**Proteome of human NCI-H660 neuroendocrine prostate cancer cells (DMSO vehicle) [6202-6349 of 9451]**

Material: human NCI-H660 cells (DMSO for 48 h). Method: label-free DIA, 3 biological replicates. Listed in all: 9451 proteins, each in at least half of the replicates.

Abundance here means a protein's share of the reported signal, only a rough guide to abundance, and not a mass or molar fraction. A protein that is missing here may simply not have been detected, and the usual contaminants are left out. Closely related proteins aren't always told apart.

{"Gene name": "ARSK", "Protein name": "Arylsulfatase K", "Abundance (ppm)": 12, "Found in": "3/3"}
{"Gene name": "BCOR", "Protein name": "BCL-6 corepressor", "Abundance (ppm)": 12, "Found in": "3/3"}
{"Gene name": "ATG5", "Protein name": "Autophagy protein 5", "Abundance (ppm)": 12, "Found in": "3/3"}
{"Gene name": "ZC3HAV1L", "Protein name": "Zinc finger CCCH-type antiviral protein 1-like", "Abundance (ppm)": 12, "Found in": "3/3"}
{"Gene name": "GPR180", "Protein name": "Integral membrane protein GPR180", "Abundance (ppm)": 12, "Found in": "3/3"}
{"Gene name": "IL1RAP", "Protein name": "Interleukin-1 receptor accessory protein", "Abundance (ppm)": 12, "Found in": "3/3"}
{"Gene name": "WDR81", "Protein name": "WD repeat-containing protein 81", "Abundance (ppm)": 12, "Found in": "3/3"}
{"Gene name": "TRIOBP", "Protein name": "TRIO and F-actin-binding protein", "Abundance (ppm)": 12, "Found in": "3/3"}
{"Gene name": "CENPK", "Protein name": "Centromere protein K", "Abundance (ppm)": 12, "Found in": "3/3"}
{"Gene name": "TDG", "Protein name": "G/T mismatch-specific thymine DNA glycosylase", "Abundance (ppm)": 12, "Found in": "3/3"}
{"Gene name": "DPCD", "Protein name": "Protein DPCD", "Abundance (ppm)": 12, "Found in": "3/3"}
{"Gene name": "CENPU", "Protein name": "Centromere protein U", "Abundance (ppm)": 12, "Found in": "3/3"}
{"Gene name": "ACOT11", "Protein name": "Acyl-coenzyme A thioesterase 11", "Abundance (ppm)": 12, "Found in": "3/3"}
{"Gene name": "PDGFC", "Protein name": "Platelet-derived growth factor C", "Abundance (ppm)": 12, "Found in": "3/3"}
{"Gene name": "TAF15", "Protein name": "TATA-binding protein-associated factor 2N", "Abundance (ppm)": 12, "Found in": "3/3"}
{"Gene name": "TXNDC9", "Protein name": "Thioredoxin domain-containing protein 9", "Abundance (ppm)": 12, "Found in": "3/3"}
{"Gene name": "USF1", "Protein name": "Upstream stimulatory factor 1", "Abundance (ppm)": 12, "Found in": "3/3"}
{"Gene name": "TRAPPC6A", "Protein name": "Trafficking protein particle complex subunit 6A", "Abundance (ppm)": 12, "Found in": "3/3"}
{"Gene name": "IKBKB", "Protein name": "Inhibitor of nuclear factor kappa-B kinase subunit beta", "Abundance (ppm)": 12, "Found in": "3/3"}
{"Gene name": "TWNK", "Protein name": "Twinkle mtDNA helicase", "Abundance (ppm)": 12, "Found in": "3/3"}
{"Gene name": "KAT5", "Protein name": "Histone acetyltransferase KAT5", "Abundance (ppm)": 12, "Found in": "3/3"}
{"Gene name": "CPEB3", "Protein name": "Cytoplasmic polyadenylation element-binding protein 3", "Abundance (ppm)": 12, "Found in": "3/3"}
{"Gene name": "EIF1AD", "Protein name": "Probable RNA-binding protein EIF1AD", "Abundance (ppm)": 12, "Found in": "3/3"}
{"Gene name": "RBSN", "Protein name": "Rabenosyn-5", "Abundance (ppm)": 12, "Found in": "3/3"}
{"Gene name": "ORMDL2", "Protein name": "ORM1-like protein 2", "Abundance (ppm)": 12, "Found in": "3/3"}
{"Gene name": "DEGS2", "Protein name": "Sphingolipid delta(4)-desaturase/C4-monooxygenase DES2", "Abundance (ppm)": 12, "Found in": "3/3"}
{"Gene name": "ST3GAL4", "Protein name": "CMP-N-acetylneuraminate-beta-galactosamide-alpha-2,3-sialyltransferase 4", "Abundance (ppm)": 12, "Found in": "3/3"}
{"Gene name": "BOD1L1", "Protein name": "Biorientation of chromosomes in cell division protein 1-like 1", "Abundance (ppm)": 11, "Found in": "3/3"}
{"Gene name": "NR2F6", "Protein name": "Nuclear receptor subfamily 2 group F member 6", "Abundance (ppm)": 11, "Found in": "3/3"}
{"Gene name": "SLC35F2", "Protein name": "Solute carrier family 35 member F2", "Abundance (ppm)": 11, "Found in": "3/3"}
{"Gene name": "ZNF189", "Protein name": "Zinc finger protein 189", "Abundance (ppm)": 11, "Found in": "3/3"}
{"Gene name": "SV2B", "Protein name": "Synaptic vesicle glycoprotein 2B", "Abundance (ppm)": 11, "Found in": "3/3"}
{"Gene name": "TTI2", "Protein name": "TELO2-interacting protein 2", "Abundance (ppm)": 11, "Found in": "3/3"}
{"Gene name": "ADGRL1", "Protein name": "Adhesion G protein-coupled receptor L1", "Abundance (ppm)": 11, "Found in": "3/3"}
{"Gene name": "PRPF18", "Protein name": "Pre-mRNA-splicing factor 18", "Abundance (ppm)": 11, "Found in": "3/3"}
{"Gene name": "TDP2", "Protein name": "Tyrosyl-DNA phosphodiesterase 2", "Abundance (ppm)": 11, "Found in": "3/3"}
{"Gene name": "ERC1", "Protein name": "ELKS/Rab6-interacting/CAST family member 1", "Abundance (ppm)": 11, "Found in": "3/3"}
{"Gene name": "STX3", "Protein name": "Syntaxin-3", "Abundance (ppm)": 11, "Found in": "3/3"}
{"Gene name": "TCF20", "Protein name": "Transcription factor 20", "Abundance (ppm)": 11, "Found in": "3/3"}
{"Gene name": "ESCO1", "Protein name": "N-acetyltransferase ESCO1", "Abundance (ppm)": 11, "Found in": "3/3"}
{"Gene name": "IP6K1", "Protein name": "Inositol hexakisphosphate kinase 1", "Abundance (ppm)": 11, "Found in": "3/3"}
{"Gene name": "SLC38A10", "Protein name": "Solute carrier family 38 member 10", "Abundance (ppm)": 11, "Found in": "3/3"}
{"Gene name": "ARHGAP18", "Protein name": "Rho GTPase-activating protein 18", "Abundance (ppm)": 11, "Found in": "3/3"}
{"Gene name": "SENP1", "Protein name": "Sentrin-specific protease 1", "Abundance (ppm)": 11, "Found in": "3/3"}
{"Gene name": "TIMM8B", "Protein name": "Mitochondrial import inner membrane translocase subunit Tim8 B", "Abundance (ppm)": 11, "Found in": "3/3"}
{"Gene name": "RTKN2", "Protein name": "Rhotekin-2", "Abundance (ppm)": 11, "Found in": "3/3"}
{"Gene name": "ZNF280C", "Protein name": "Zinc finger protein 280C", "Abundance (ppm)": 11, "Found in": "3/3"}
{"Gene name": "MED18", "Protein name": "Mediator of RNA polymerase II transcription subunit 18", "Abundance (ppm)": 11, "Found in": "3/3"}
{"Gene name": "MCOLN1", "Protein name": "Mucolipin-1", "Abundance (ppm)": 11, "Found in": "3/3"}
{"Gene name": "ADAMTS13", "Protein name": "A disintegrin and metalloproteinase with thrombospondin motifs 13", "Abundance (ppm)": 11, "Found in": "3/3"}
{"Gene name": "ALOX5", "Protein name": "Polyunsaturated fatty acid 5-lipoxygenase", "Abundance (ppm)": 11, "Found in": "3/3"}
{"Gene name": "CCDC134", "Protein name": "Coiled-coil domain-containing protein 134", "Abundance (ppm)": 11, "Found in": "3/3"}
{"Gene name": "HDHD2", "Protein name": "Haloacid dehalogenase-like hydrolase domain-containing protein 2", "Abundance (ppm)": 11, "Found in": "3/3"}
{"Gene name": "PDF", "Protein name": "Peptide deformylase, mitochondrial", "Abundance (ppm)": 11, "Found in": "3/3"}
{"Gene name": "TJAP1", "Protein name": "Tight junction-associated protein 1", "Abundance (ppm)": 11, "Found in": "3/3"}
{"Gene name": "UNC13A", "Protein name": "Protein unc-13 homolog A", "Abundance (ppm)": 11, "Found in": "3/3"}
{"Gene name": "SMIM11", "Protein name": "Small integral membrane protein 11", "Abundance (ppm)": 11, "Found in": "3/3"}
{"Gene name": "B4GALT2", "Protein name": "Beta-1,4-galactosyltransferase 2", "Abundance (ppm)": 11, "Found in": "3/3"}
{"Gene name": "SLIT1", "Protein name": "Slit homolog 1 protein", "Abundance (ppm)": 11, "Found in": "3/3"}
{"Gene name": "RIC1", "Protein name": "Guanine nucleotide exchange factor subunit RIC1", "Abundance (ppm)": 11, "Found in": "3/3"}
{"Gene name": "CTU1", "Protein name": "Cytoplasmic tRNA 2-thiolation protein 1", "Abundance (ppm)": 11, "Found in": "3/3"}
{"Gene name": "KAT14", "Protein name": "Cysteine-rich protein 2-binding protein", "Abundance (ppm)": 11, "Found in": "3/3"}
{"Gene name": "MYBL2", "Protein name": "Myb-related protein B", "Abundance (ppm)": 11, "Found in": "3/3"}
{"Gene name": "DDHD1", "Protein name": "Phospholipase DDHD1", "Abundance (ppm)": 11, "Found in": "3/3"}
{"Gene name": "ZNF865", "Protein name": "Zinc finger protein 865", "Abundance (ppm)": 11, "Found in": "3/3"}
{"Gene name": "FBRSL1", "Protein name": "Fibrosin-1-like protein", "Abundance (ppm)": 11, "Found in": "3/3"}
{"Gene name": "SLC8A3", "Protein name": "Sodium/calcium exchanger 3", "Abundance (ppm)": 11, "Found in": "3/3"}
{"Gene name": "PTPRS", "Protein name": "Receptor-type tyrosine-protein phosphatase S", "Abundance (ppm)": 11, "Found in": "3/3"}
{"Gene name": "GDPD1", "Protein name": "Lysophospholipase D GDPD1", "Abundance (ppm)": 11, "Found in": "3/3"}
{"Gene name": "SYT1", "Protein name": "Synaptotagmin-1", "Abundance (ppm)": 11, "Found in": "3/3"}
{"Gene name": "KLHDC3", "Protein name": "Kelch domain-containing protein 3", "Abundance (ppm)": 11, "Found in": "3/3"}
{"Gene name": "ERCC6L", "Protein name": "DNA excision repair protein ERCC-6-like", "Abundance (ppm)": 11, "Found in": "3/3"}
{"Gene name": "SNAP47", "Protein name": "Synaptosomal-associated protein 47", "Abundance (ppm)": 11, "Found in": "3/3"}
{"Gene name": "SEC61A2", "Protein name": "Protein transport protein Sec61 subunit alpha isoform 2", "Abundance (ppm)": 11, "Found in": "3/3"}
{"Gene name": "PTPDC1", "Protein name": "Protein tyrosine phosphatase domain-containing protein 1", "Abundance (ppm)": 11, "Found in": "3/3"}
{"Gene name": "TRIM2", "Protein name": "Tripartite motif-containing protein 2", "Abundance (ppm)": 11, "Found in": "3/3"}
{"Gene name": "PLPP6", "Protein name": "Polyisoprenoid diphosphate/phosphate phosphohydrolase PLPP6", "Abundance (ppm)": 11, "Found in": "3/3"}
{"Gene name": "BCL7C", "Protein name": "B-cell CLL/lymphoma 7 protein family member C", "Abundance (ppm)": 11, "Found in": "2/3"}
{"Gene name": "ABCA2", "Protein name": "ATP-binding cassette sub-family A member 2", "Abundance (ppm)": 11, "Found in": "3/3"}
{"Gene name": "PARP12", "Protein name": "Protein mono-ADP-ribosyltransferase PARP12", "Abundance (ppm)": 11, "Found in": "3/3"}
{"Gene name": "REEP4", "Protein name": "Receptor expression-enhancing protein 4", "Abundance (ppm)": 11, "Found in": "3/3"}
{"Gene name": "SLIT2", "Protein name": "Slit homolog 2 protein", "Abundance (ppm)": 11, "Found in": "3/3"}
{"Gene name": "MTIF3", "Protein name": "Translation initiation factor IF-3, mitochondrial", "Abundance (ppm)": 11, "Found in": "3/3"}
{"Gene name": "GMPR", "Protein name": "GMP reductase 1", "Abundance (ppm)": 11, "Found in": "3/3"}
{"Gene name": "RHOG", "Protein name": "Rho-related GTP-binding protein RhoG", "Abundance (ppm)": 11, "Found in": "3/3"}
{"Gene name": "ZBTB43", "Protein name": "Zinc finger and BTB domain-containing protein 43", "Abundance (ppm)": 11, "Found in": "3/3"}
{"Gene name": "SDF2", "Protein name": "Stromal cell-derived factor 2", "Abundance (ppm)": 11, "Found in": "3/3"}
{"Gene name": "BLTP3A", "Protein name": "Bridge-like lipid transfer protein family member 3A", "Abundance (ppm)": 11, "Found in": "3/3"}
{"Gene name": "UST", "Protein name": "Uronyl 2-sulfotransferase", "Abundance (ppm)": 11, "Found in": "3/3"}
{"Gene name": "MYOF", "Protein name": "Myoferlin", "Abundance (ppm)": 11, "Found in": "3/3"}
{"Gene name": "SUOX", "Protein name": "Sulfite oxidase, mitochondrial", "Abundance (ppm)": 11, "Found in": "3/3"}
{"Gene name": "DNAJC30", "Protein name": "DnaJ homolog subfamily C member 30, mitochondrial", "Abundance (ppm)": 11, "Found in": "3/3"}
{"Gene name": "ELFN2", "Protein name": "Protein phosphatase 1 regulatory subunit 29", "Abundance (ppm)": 11, "Found in": "3/3"}
{"Gene name": "ZDHHC20", "Protein name": "Palmitoyltransferase ZDHHC20", "Abundance (ppm)": 11, "Found in": "3/3"}
{"Gene name": "BRWD1", "Protein name": "Bromodomain and WD repeat-containing protein 1", "Abundance (ppm)": 11, "Found in": "3/3"}
{"Gene name": "FBXO42", "Protein name": "F-box only protein 42", "Abundance (ppm)": 11, "Found in": "3/3"}
{"Gene name": "UCK1", "Protein name": "Uridine-cytidine kinase 1", "Abundance (ppm)": 11, "Found in": "3/3"}
{"Gene name": "GORASP1", "Protein name": "Golgi reassembly-stacking protein 1", "Abundance (ppm)": 11, "Found in": "3/3"}
{"Gene name": "TMPRSS13", "Protein name": "Transmembrane protease serine 13", "Abundance (ppm)": 11, "Found in": "3/3"}
{"Gene name": "AMBRA1", "Protein name": "Activating molecule in BECN1-regulated autophagy protein 1", "Abundance (ppm)": 11, "Found in": "3/3"}
{"Gene name": "MGAT4A", "Protein name": "Alpha-1,3-mannosyl-glycoprotein 4-beta-N-acetylglucosaminyltransferase A", "Abundance (ppm)": 11, "Found in": "3/3"}
{"Gene name": "MTCL3", "Protein name": "Microtubule cross-linking factor 3", "Abundance (ppm)": 11, "Found in": "3/3"}
{"Gene name": "MACC1", "Protein name": "Metastasis-associated in colon cancer protein 1", "Abundance (ppm)": 11, "Found in": "3/3"}
{"Gene name": "LRCH3", "Protein name": "DISP complex protein LRCH3", "Abundance (ppm)": 11, "Found in": "3/3"}
{"Gene name": "EMB", "Protein name": "Embigin", "Abundance (ppm)": 11, "Found in": "3/3"}
{"Gene name": "ARMC5", "Protein name": "Armadillo repeat-containing protein 5", "Abundance (ppm)": 11, "Found in": "3/3"}
{"Gene name": "KCTD18", "Protein name": "BTB/POZ domain-containing protein KCTD18", "Abundance (ppm)": 11, "Found in": "3/3"}
{"Gene name": "USP54", "Protein name": "Ubiquitin carboxyl-terminal hydrolase 54", "Abundance (ppm)": 11, "Found in": "3/3"}
{"Gene name": "LAMA5", "Protein name": "Laminin subunit alpha-5", "Abundance (ppm)": 11, "Found in": "3/3"}
{"Gene name": "LMBRD1", "Protein name": "Lysosomal cobalamin transport escort protein LMBD1", "Abundance (ppm)": 11, "Found in": "3/3"}
{"Gene name": "HASPIN", "Protein name": "Serine/threonine-protein kinase haspin", "Abundance (ppm)": 11, "Found in": "3/3"}
{"Gene name": "ILRUN", "Protein name": "Protein ILRUN", "Abundance (ppm)": 11, "Found in": "3/3"}
{"Gene name": "METTL9", "Protein name": "Protein-L-histidine N-pros-methyltransferase", "Abundance (ppm)": 11, "Found in": "3/3"}
{"Gene name": "SEPHS2", "Protein name": "Selenide, water dikinase 2", "Abundance (ppm)": 11, "Found in": "3/3"}
{"Gene name": "TRMT10A", "Protein name": "tRNA methyltransferase 10 homolog A", "Abundance (ppm)": 11, "Found in": "3/3"}
{"Gene name": "TBL1X", "Protein name": "F-box-like/WD repeat-containing protein TBL1X", "Abundance (ppm)": 11, "Found in": "3/3"}
{"Gene name": "KBTBD2", "Protein name": "Kelch repeat and BTB domain-containing protein 2", "Abundance (ppm)": 11, "Found in": "3/3"}
{"Gene name": "SLC6A9", "Protein name": "Sodium- and chloride-dependent glycine transporter 1", "Abundance (ppm)": 11, "Found in": "3/3"}
{"Gene name": "CASP9", "Protein name": "Caspase-9", "Abundance (ppm)": 11, "Found in": "3/3"}
{"Gene name": "ANO6", "Protein name": "Anoctamin-6", "Abundance (ppm)": 11, "Found in": "3/3"}
{"Gene name": "EPDR1", "Protein name": "Mammalian ependymin-related protein 1", "Abundance (ppm)": 11, "Found in": "3/3"}
{"Gene name": "ANKRD12", "Protein name": "Ankyrin repeat domain-containing protein 12", "Abundance (ppm)": 11, "Found in": "3/3"}
{"Gene name": "RAB38", "Protein name": "Ras-related protein Rab-38", "Abundance (ppm)": 11, "Found in": "3/3"}
{"Gene name": "TSPAN15", "Protein name": "Tetraspanin-15", "Abundance (ppm)": 11, "Found in": "3/3"}
{"Gene name": "TRIM14", "Protein name": "Tripartite motif-containing protein 14", "Abundance (ppm)": 11, "Found in": "3/3"}
{"Gene name": "PIGA", "Protein name": "Phosphatidylinositol N-acetylglucosaminyltransferase subunit A", "Abundance (ppm)": 11, "Found in": "3/3"}
{"Gene name": "C5orf24", "Protein name": "UPF0461 protein C5orf24", "Abundance (ppm)": 11, "Found in": "3/3"}
{"Gene name": "CACTIN", "Protein name": "Splicing factor Cactin", "Abundance (ppm)": 11, "Found in": "3/3"}
{"Gene name": "MAGIX", "Protein name": "PDZ domain-containing protein MAGIX", "Abundance (ppm)": 11, "Found in": "3/3"}
{"Gene name": "DPF3", "Protein name": "Zinc finger protein DPF3", "Abundance (ppm)": 11, "Found in": "3/3"}
{"Gene name": "TOMM5", "Protein name": "Mitochondrial import receptor subunit TOM5 homolog", "Abundance (ppm)": 11, "Found in": "3/3"}
{"Gene name": "APTX", "Protein name": "Aprataxin", "Abundance (ppm)": 11, "Found in": "3/3"}
{"Gene name": "RUNX3", "Protein name": "Runt-related transcription factor 3", "Abundance (ppm)": 11, "Found in": "3/3"}
{"Gene name": "ZFP62", "Protein name": "Zinc finger protein 62 homolog", "Abundance (ppm)": 11, "Found in": "3/3"}
{"Gene name": "ZNF845", "Protein name": "Zinc finger protein 845", "Abundance (ppm)": 11, "Found in": "3/3"}
{"Gene name": "GOLGA3", "Protein name": "Golgin subfamily A member 3", "Abundance (ppm)": 11, "Found in": "3/3"}
{"Gene name": "METTL5", "Protein name": "rRNA N(6)-adenosine-methyltransferase METTL5", "Abundance (ppm)": 11, "Found in": "3/3"}
{"Gene name": "SLC25A14", "Protein name": "Brain mitochondrial carrier protein 1", "Abundance (ppm)": 11, "Found in": "3/3"}
{"Gene name": "TBCCD1", "Protein name": "TBCC domain-containing protein 1", "Abundance (ppm)": 11, "Found in": "3/3"}
{"Gene name": "PRMT9", "Protein name": "Protein arginine N-methyltransferase 9", "Abundance (ppm)": 11, "Found in": "3/3"}
{"Gene name": "ZYG11B", "Protein name": "Protein zyg-11 homolog B", "Abundance (ppm)": 11, "Found in": "3/3"}
{"Gene name": "DENND10P1", "Protein name": "Putative DENN domain-containing protein 10 B", "Abundance (ppm)": 11, "Found in": "3/3"}
{"Gene name": "TNFRSF10B", "Protein name": "Tumor necrosis factor receptor superfamily member 10B", "Abundance (ppm)": 11, "Found in": "3/3"}
{"Gene name": "MISP", "Protein name": "Mitotic interactor and substrate of PLK1", "Abundance (ppm)": 11, "Found in": "3/3"}
{"Gene name": "MAF1", "Protein name": "Repressor of RNA polymerase III transcription MAF1 homolog", "Abundance (ppm)": 11, "Found in": "3/3"}
{"Gene name": "NCOA3", "Protein name": "Nuclear receptor coactivator 3", "Abundance (ppm)": 11, "Found in": "3/3"}
{"Gene name": "TMEM94", "Protein name": "Transmembrane protein 94", "Abundance (ppm)": 11, "Found in": "3/3"}
{"Gene name": "VPS37A", "Protein name": "Vacuolar protein sorting-associated protein 37A", "Abundance (ppm)": 11, "Found in": "3/3"}